## At4g23895, AT4G23895 protein in Arabidopsis thaliana [AT4G23895]

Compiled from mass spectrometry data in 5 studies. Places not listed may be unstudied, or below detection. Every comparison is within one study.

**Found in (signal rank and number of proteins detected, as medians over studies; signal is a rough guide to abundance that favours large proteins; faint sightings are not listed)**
- leaf  rank 2200 of 4300 (1 study)
- whole plant  rank 3800 of 7600 (2 studies, 3200 to 4300)

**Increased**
- 150 mM NaCl for 2 days vs untreated, in Col-0 — seedlings of Arabidopsis thaliana Col-0 — 2.2x (n=3)

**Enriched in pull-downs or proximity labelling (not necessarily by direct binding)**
- AtGRP7 RNA-bait pull-down vs empty beads — pull-downs with beads from nucleoplasmic protein extract of Arabidopsis thaliana — 3.6x (n=4)